== Gallus gallus ZPR1 ZPR1 zinc finger ==

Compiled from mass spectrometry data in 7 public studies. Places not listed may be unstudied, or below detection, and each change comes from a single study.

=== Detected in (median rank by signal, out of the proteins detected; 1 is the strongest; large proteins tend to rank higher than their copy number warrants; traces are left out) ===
midbrain — rank 1100 of 5800 (1 study)
DT40 cells — rank 1300 of 5100 (2 studies, 650 to 1900)
bursa of Fabricius (Gallus gallus with Reticuloendotheliosis virus) — rank 1600 of 5600 (1 study)
chondrogenic micromass culture — rank 2000 of 5900 (1 study)
brain — rank 3400 of 6300 (1 study)
liver — rank 3600 of 5300 (1 study)

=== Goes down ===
day 6 vs day 1 of chondrogenic culture, in chondrogenic micromass cultures from chicken embryonic limb bud chondroprogenitor cells: 1.7-fold (n=3)